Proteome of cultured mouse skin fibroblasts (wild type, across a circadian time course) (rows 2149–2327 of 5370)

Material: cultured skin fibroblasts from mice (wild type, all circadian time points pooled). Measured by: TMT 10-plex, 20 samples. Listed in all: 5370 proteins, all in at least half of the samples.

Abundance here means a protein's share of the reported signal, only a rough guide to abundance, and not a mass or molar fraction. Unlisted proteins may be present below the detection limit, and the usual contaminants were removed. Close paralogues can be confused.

| rank | symbol | protein id | name | abundance (ppm) |
| --- | --- | --- | --- | --- |
| 2149 | Lin7c | O88952 | Protein lin-7 homolog C | 81 |
| 2150 | Cdk11b | P24788 | Cyclin-dependent kinase 11B | 81 |
| 2151 | Brd4 | Q9ESU6 | Bromodomain-containing protein 4 | 81 |
| 2152 | Vps25 | Q9CQ80 | Vacuolar protein-sorting-associated protein 25 | 81 |
| 2153 | Magohb/Magoh | Q9CQL1 | Protein mago nashi homolog 2 | 80 |
| 2154 | Ppig | A2AR02 | Peptidyl-prolyl cis-trans isomerase G | 80 |
| 2155 | Nosip | Q9D6T0 | Nitric oxide synthase-interacting protein | 80 |
| 2156 | Mrto4 | Q9D0I8 | mRNA turnover protein 4 homolog | 80 |
| 2157 | Mapre2 | Q8R001 | Microtubule-associated protein RP/EB family member 2 | 80 |
| 2158 | Mtr | A6H5Y3 | Methionine synthase | 80 |
| 2159 | Rps6 | P62754 | Small ribosomal subunit protein eS6 | 80 |
| 2160 | Pgghg | Q8BP56 | Protein-glucosylgalactosylhydroxylysine glucosidase | 80 |
| 2161 | Uba7 | Q9DBK7 | Ubiquitin-like modifier-activating enzyme 7 | 80 |
| 2162 | Dad1 | P61804 | Dolichyl-diphosphooligosaccharide--protein glycosyltransferase subunit DAD1 | 80 |
| 2163 | Lrrc40 | Q9CRC8 | Leucine-rich repeat-containing protein 40 | 80 |
| 2164 | Sumo1 | P63166 | Small ubiquitin-related modifier 1 | 80 |
| 2165 | Sumo3 | Q9Z172 | Small ubiquitin-related modifier 3 | 80 |
| 2166 | Sh3d19 | Q91X43 | SH3 domain-containing protein 19 | 80 |
| 2167 | Seh1l | Q8R2U0 | Nucleoporin SEH1 | 79 |
| 2168 | Prkaa1 | Q5EG47 | 5'-AMP-activated protein kinase catalytic subunit alpha-1 | 79 |
| 2169 | Dcun1d1 | Q9QZ73 | DCN1-like protein 1 | 79 |
| 2170 | Dhx29 | Q6PGC1 | ATP-dependent RNA helicase DHX29 | 79 |
| 2171 | Bcat2 | O35855 | Branched-chain-amino-acid aminotransferase, mitochondrial | 79 |
| 2172 | Ogt | Q8CGY8 | UDP-N-acetylglucosamine--peptide N-acetylglucosaminyltransferase 110 kDa subunit | 79 |
| 2173 | Map4k5 | Q8BPM2 | Mitogen-activated protein kinase kinase kinase kinase 5 | 79 |
| 2174 | Poldip2 | Q91VA6 | Polymerase delta-interacting protein 2 | 79 |
| 2175 | Sccpdh | Q8R127 | Saccharopine dehydrogenase-like oxidoreductase | 79 |
| 2176 | Bcas2 | Q9D287 | Pre-mRNA-splicing factor SPF27 | 79 |
| 2177 | Larp4b | Q6A0A2 | La-related protein 4B | 79 |
| 2178 | Clybl | Q8R4N0 | Citramalyl-CoA lyase, mitochondrial | 79 |
| 2179 | Slc35a4 | A0A087WQH8 | Probable UDP-sugar transporter protein SLC35A4 | 79 |
| 2180 | Arhgef7 | Q9ES28 | Rho guanine nucleotide exchange factor 7 | 79 |
| 2181 | Osbpl1a | Q91XL9 | Oxysterol-binding protein-related protein 1 | 79 |
| 2182 | Zc3h4 | Q6ZPZ3 | Zinc finger CCCH domain-containing protein 4 | 78 |
| 2183 | Ehbp1 | Q69ZW3 | EH domain-binding protein 1 | 78 |
| 2184 | Appl2 | Q8K3G9 | DCC-interacting protein 13-beta | 78 |
| 2185 | Sptlc2 | P97363 | Serine palmitoyltransferase 2 | 78 |
| 2186 | Gnpda1 | O88958 | Glucosamine-6-phosphate deaminase 1 | 78 |
| 2187 | Atp5mk | Q78IK2 | ATP synthase F(0) complex subunit k, mitochondrial | 78 |
| 2188 | Spart | Q8R1X6 | Spartin | 78 |
| 2189 | Strn3 | Q9ERG2 | Striatin-3 | 78 |
| 2190 | Nhp2 | Q9CRB2 | H/ACA ribonucleoprotein complex subunit 2 | 78 |
| 2191 | Akt1 | P31750 | RAC-alpha serine/threonine-protein kinase | 78 |
| 2192 | Mphosph10 | Q810V0 | U3 small nucleolar ribonucleoprotein protein MPP10 | 78 |
| 2193 | Dennd4c | A6H8H2 | DENN domain-containing protein 4C | 77 |
| 2194 | Pla2g15 | Q8VEB4 | Lysosomal phospholipase A and acyltransferase | 77 |
| 2195 | Rabep2 | Q91WG2 | Rab GTPase-binding effector protein 2 | 77 |
| 2196 | Septin5 | Q9Z2Q6 | Septin-5 | 77 |
| 2197 | Arhgef12 | Q8R4H2 | Rho guanine nucleotide exchange factor 12 | 77 |
| 2198 | Polr2e | Q80UW8 | DNA-directed RNA polymerases I, II, and III subunit RPABC1 | 77 |
| 2199 | Vti1b | O88384 | Vesicle transport through interaction with t-SNAREs homolog 1B | 77 |
| 2200 | Peak1 | Q69Z38 | Inactive tyrosine-protein kinase PEAK1 | 77 |
| 2201 | Igfbp6 | P47880 | Insulin-like growth factor-binding protein 6 | 77 |
| 2202 | Qrich1 | Q3UA37 | Transcriptional regulator QRICH1 | 77 |
| 2203 | Uba52 | P62984 | Ubiquitin-ribosomal protein eL40 fusion protein | 77 |
| 2204 | Gtf2f1 | Q3THK3 | General transcription factor IIF subunit 1 | 77 |
| 2205 | Alg2 | Q9DBE8 | Alpha-1,3/1,6-mannosyltransferase ALG2 | 77 |
| 2206 | Cdh2 | P15116 | Cadherin-2 | 77 |
| 2207 | Scamp3 | O35609 | Secretory carrier-associated membrane protein 3 | 77 |
| 2208 | Ube2v1 | Q9CZY3 | Ubiquitin-conjugating enzyme E2 variant 1 | 76 |
| 2209 | Lsm7 | Q9CQQ8 | U6 snRNA-associated Sm-like protein LSm7 | 76 |
| 2210 | Prps2 | Q9CS42 | Ribose-phosphate pyrophosphokinase 2 | 76 |
| 2211 | Bcl2l13 | P59017 | Bcl-2-like protein 13 | 76 |
| 2212 | Baz1b | Q9Z277 | Tyrosine-protein kinase BAZ1B | 76 |
| 2213 | Prp4k | Q61136 | Serine/threonine-protein kinase PRP4 homolog | 76 |
| 2214 | Cpox | P36552 | Oxygen-dependent coproporphyrinogen-III oxidase, mitochondrial | 76 |
| 2215 | Snrpd3 | P62320 | Small nuclear ribonucleoprotein Sm D3 | 76 |
| 2216 | Qdpr | Q8BVI4 | Dihydropteridine reductase | 76 |
| 2217 | Ppp1r9b | Q6R891 | Neurabin-2 | 76 |
| 2218 | Eif4ebp1 | Q60876 | Eukaryotic translation initiation factor 4E-binding protein 1 | 76 |
| 2219 | Ptges | Q9JM51 | Prostaglandin E synthase | 76 |
| 2220 | Prkar2a | P12367 | cAMP-dependent protein kinase type II-alpha regulatory subunit | 75 |
| 2221 | Cyp51a1 | Q8K0C4 | Lanosterol 14-alpha demethylase | 75 |
| 2222 | Sh3pxd2a | O89032 | SH3 and PX domain-containing protein 2A | 75 |
| 2223 | Fhl1 | P97447 | Four and a half LIM domains protein 1 | 75 |
| 2224 | Serpinf1 | P97298 | Pigment epithelium-derived factor | 75 |
| 2225 | Nrbp1 | Q99J45 | Nuclear receptor-binding protein | 75 |
| 2226 | Def6 | Q8C2K1 | Differentially expressed in FDCP 6 | 75 |
| 2227 | Hdac2 | P70288 | Histone deacetylase 2 | 75 |
| 2228 | Actr1a | P61164 | Alpha-centractin | 75 |
| 2229 | Pigs | Q6PD26 | GPI-anchor transamidase component PIGS | 75 |
| 2230 | Maob | Q8BW75 | Amine oxidase [flavin-containing] B | 75 |
| 2231 | Hnrnph2 | P70333 | Heterogeneous nuclear ribonucleoprotein H2 | 75 |
| 2232 | Afap1 | Q80YS6 | Actin filament-associated protein 1 | 75 |
| 2233 | Sorbs1 | E9QNA7 | Sorbin and SH3 domain-containing protein 1 | 74 |
| 2234 | Ube2o | Q6ZPJ3 | (E3-independent) E2 ubiquitin-conjugating enzyme UBE2O | 74 |
| 2235 | Rtn1 | Q8K0T0 | Reticulon-1 | 74 |
| 2236 | Wdr18 | Q4VBE8 | WD repeat-containing protein 18 | 74 |
| 2237 | Dynll2 | Q9D0M5 | Dynein light chain 2, cytoplasmic | 74 |
| 2238 | Ilkap | Q8R0F6 | Integrin-linked kinase-associated serine/threonine phosphatase 2C | 74 |
| 2239 | Nup88 | Q8CEC0 | Nuclear pore complex protein Nup88 | 74 |
| 2240 | Plcg1 | Q62077 | 1-phosphatidylinositol 4,5-bisphosphate phosphodiesterase gamma-1 | 74 |
| 2241 | Prune2 | Q52KR3 | Protein prune homolog 2 | 74 |
| 2242 | Arid1b | E9Q4N7 | AT-rich interactive domain-containing protein 1B | 74 |
| 2243 | Mettl7a1 | Q8C6B0 | MCG20149, isoform CRA_a | 74 |
| 2244 | Itgb5 | O70309 | Integrin beta-5 | 74 |
| 2245 | Icam1 | P13597 | Intercellular adhesion molecule 1 | 74 |
| 2246 | Islr | Q6GU68 | Immunoglobulin superfamily containing leucine-rich repeat protein | 74 |
| 2247 | Gapvd1 | Q6PAR5 | GTPase-activating protein and VPS9 domain-containing protein 1 | 74 |
| 2248 | Mcts1 | Q9DB27 | Malignant T-cell-amplified sequence 1 | 74 |
| 2249 | Rab5a | Q9CQD1 | Ras-related protein Rab-5A | 73 |
| 2250 | Eefsec | Q9JHW4 | Selenocysteine-specific elongation factor | 73 |
| 2251 | Dcaf8 | Q8N7N5 | DDB1- and CUL4-associated factor 8 | 73 |
| 2252 | Ccdc91 | Q9D8L5 | Coiled-coil domain-containing protein 91 | 73 |
| 2253 | Adgrl2 | Q8JZZ7 | Adhesion G protein-coupled receptor L2 | 73 |
| 2254 | Gmpr2 | Q99L27 | GMP reductase 2 | 73 |
| 2255 | Cyp20a1 | Q8BKE6 | Cytochrome P450 20A1 | 73 |
| 2256 | Rfc4 | Q99J62 | Replication factor C subunit 4 | 73 |
| 2257 | Isoc2a | P85094 | Isochorismatase domain-containing protein 2A | 73 |
| 2258 | Nit1 | Q8VDK1 | Deaminated glutathione amidase | 73 |
| 2259 | Ccdc86 | Q9JJ89 | Coiled-coil domain-containing protein 86 | 73 |
| 2260 | Cdc16 | Q8R349 | Cell division cycle protein 16 homolog | 73 |
| 2261 | Eif2d | Q61211 | Eukaryotic translation initiation factor 2D | 73 |
| 2262 | Pkn2 | Q8BWW9 | Serine/threonine-protein kinase N2 | 73 |
| 2263 | Prcp | Q7TMR0 | Lysosomal Pro-X carboxypeptidase | 73 |
| 2264 | Gng5 | Q80SZ7 | Guanine nucleotide-binding protein G(I)/G(S)/G(O) subunit gamma-5 | 72 |
| 2265 | Kpna6 | O35345 | Importin subunit alpha-7 | 72 |
| 2266 | Rbms1 | Q91W59 | RNA-binding motif, single-stranded-interacting protein 1 | 72 |
| 2267 | Erlec1 | Q8VEH8 | Endoplasmic reticulum lectin 1 | 72 |
| 2268 | Myo5a | Q99104 | Unconventional myosin-Va | 72 |
| 2269 | Fto | Q8BGW1 | Alpha-ketoglutarate-dependent dioxygenase FTO | 72 |
| 2270 | Ube4b | Q9ES00 | Ubiquitin conjugation factor E4 B | 72 |
| 2271 | Golph3 | Q9CRA5 | Golgi phosphoprotein 3 | 72 |
| 2272 | Myl9 | Q9CQ19 | Myosin regulatory light polypeptide 9 | 72 |
| 2273 | Rrp15 | Q9CYX7 | RRP15-like protein | 72 |
| 2274 | N4bp2 | F8VQG7 | Protein N4bp2 | 72 |
| 2275 | Exosc6 | Q8BTW3 | Exosome complex component MTR3 | 72 |
| 2276 | Usp10 | P52479 | Ubiquitin carboxyl-terminal hydrolase 10 | 72 |
| 2277 | Wapl | Q65Z40 | Wings apart-like protein homolog | 72 |
| 2278 | Ppm1f | Q8CGA0 | Protein phosphatase 1F | 72 |
| 2279 | Dpp9 | Q8BVG4 | Dipeptidyl peptidase 9 | 72 |
| 2280 | Mmp2 | P33434 | 72 kDa type IV collagenase | 72 |
| 2281 | Fkbp11 | Q9D1M7 | Peptidyl-prolyl cis-trans isomerase FKBP11 | 72 |
| 2282 | Dnajc24 | Q91ZF0 | DnaJ homolog subfamily C member 24 | 72 |
| 2283 | Plgrkt | Q9D3P8 | Plasminogen receptor (KT) | 72 |
| 2284 | Stx4 | P70452 | Syntaxin-4 | 71 |
| 2285 | Nmt2 | O70311 | Glycylpeptide N-tetradecanoyltransferase 2 | 71 |
| 2286 | Tap2 | P36371 | Antigen peptide transporter 2 | 71 |
| 2287 | Ptk2 | P34152 | Focal adhesion kinase 1 | 71 |
| 2288 | Swap70 | Q6A028 | Switch-associated protein 70 | 71 |
| 2289 | Dtymk | P97930 | Thymidylate kinase | 71 |
| 2290 | Exoc6b | A6H5Z3 | Exocyst complex component 6B | 71 |
| 2291 | Gbp3 | Q61107 | Guanylate-binding protein 3 | 71 |
| 2292 | Agl | F8VPN4 | Protein Agl | 71 |
| 2293 | Ccdc102a | Q3TMW1 | Coiled-coil domain-containing protein 102A | 71 |
| 2294 | Cops7a | Q9CZ04 | COP9 signalosome complex subunit 7a | 71 |
| 2295 | Sdhc | Q9CZB0 | Succinate dehydrogenase cytochrome b560 subunit, mitochondrial | 71 |
| 2296 | Cstf3 | Q99LI7 | Cleavage stimulation factor subunit 3 | 71 |
| 2297 | Phax | Q9JJT9 | Phosphorylated adapter RNA export protein | 71 |
| 2298 | Pigt | Q8BXQ2 | GPI-anchor transamidase component PIGT | 71 |
| 2299 | Golga5 | Q9QYE6 | Golgin subfamily A member 5 | 71 |
| 2300 | Tacc1 | Q6Y685 | Transforming acidic coiled-coil-containing protein 1 | 71 |
| 2301 | Klhdc4 | Q921I2 | Kelch domain-containing protein 4 | 71 |
| 2302 | H2-T23 | P06339 | H-2 class I histocompatibility antigen, D-37 alpha chain | 71 |
| 2303 | Ppp4r3a | Q6P2K6 | Serine/threonine-protein phosphatase 4 regulatory subunit 3A | 71 |
| 2304 | Zw10 | O54692 | Centromere/kinetochore protein zw10 homolog | 70 |
| 2305 | Akap13 | E9Q394 | A-kinase anchor protein 13 | 70 |
| 2306 | Pwp1 | Q99LL5 | Periodic tryptophan protein 1 homolog | 70 |
| 2307 | Tbc1d13 | Q8R3D1 | TBC1 domain family member 13 | 70 |
| 2308 | Ubqln2 | Q9QZM0 | Ubiquilin-2 | 70 |
| 2309 | Paip2 | Q9D6V8 | Polyadenylate-binding protein-interacting protein 2 | 70 |
| 2310 | Lmf2 | Q8C3X8 | Lipase maturation factor 2 | 70 |
| 2311 | RtcA | Q9D7H3 | RNA 3'-terminal phosphate cyclase | 70 |
| 2312 | Eml1 | Q05BC3 | Echinoderm microtubule-associated protein-like 1 | 70 |
| 2313 | Itpa | Q9D892 | Inosine triphosphate pyrophosphatase | 70 |
| 2314 | Smarca2 | Q6DIC0 | SWI/SNF-related matrix-associated actin-dependent regulator of chromatin subfamily A member 2 | 70 |
| 2315 | Aox1 | O54754 | Aldehyde oxidase 1 | 70 |
| 2316 | Anp32e | P97822 | Acidic leucine-rich nuclear phosphoprotein 32 family member E | 70 |
| 2317 | Lsm2 | O35900 | U6 snRNA-associated Sm-like protein LSm2 | 70 |
| 2318 | Irf2bp2 | E9Q1P8 | Interferon regulatory factor 2-binding protein 2 | 70 |
| 2319 | Tmed4 | Q8R1V4 | Transmembrane emp24 domain-containing protein 4 | 69 |
| 2320 | Rhog | P84096 | Rho-related GTP-binding protein RhoG | 69 |
| 2321 | Rcc1 | Q8VE37 | Regulator of chromosome condensation | 69 |
| 2322 | Gemin5 | Q8BX17 | Gem-associated protein 5 | 69 |
| 2323 | Septin10 | Q8C650 | Septin-10 | 69 |
| 2324 | Aarsd1 | Q3THG9 | Alanyl-tRNA editing protein Aarsd1 | 69 |
| 2325 | Mavs | Q8VCF0 | Mitochondrial antiviral-signaling protein | 69 |
| 2326 | Chmp1b1 | Q99LU0 | Charged multivesicular body protein 1B1 | 69 |
| 2327 | Rpl22l1 | Q9D7S7 | Ribosomal protein eL22-like 1 | 69 |